**Lcmt2 (tRNA wybutosine-synthesizing protein 4), Rattus norvegicus**

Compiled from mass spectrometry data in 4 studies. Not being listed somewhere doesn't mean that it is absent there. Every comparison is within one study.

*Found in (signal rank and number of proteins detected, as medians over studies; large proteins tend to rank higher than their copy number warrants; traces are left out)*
- INS-1 832/13 cells  #1800 of 3200 (1 study)
- INS-1E cells  #3800 of 10000 (1 study)

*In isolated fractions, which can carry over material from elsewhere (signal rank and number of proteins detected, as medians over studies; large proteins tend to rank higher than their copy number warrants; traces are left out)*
- INS-1E cells, cytoplasm  #1700 of 6800 (1 study)

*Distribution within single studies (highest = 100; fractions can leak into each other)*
- fractions of INS-1E cells: cytoplasm 100, whole 30, nucleus 11

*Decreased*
- iE-DAP with CDX vs iE-DAP alone, in rat alveolar macrophage NR8383 cells: 1.7x (n=4)

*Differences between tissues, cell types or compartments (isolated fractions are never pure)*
- cytoplasm vs total lysate, in Rattus norvegicus INS-1E cells: 2.6x higher (n=3)
- nucleus vs total lysate, in Rattus norvegicus INS-1E cells: 2.9x lower (n=3)
- testis vs liver, both fresh frozen, in Rattus norvegicus: 1.7x higher (n=4)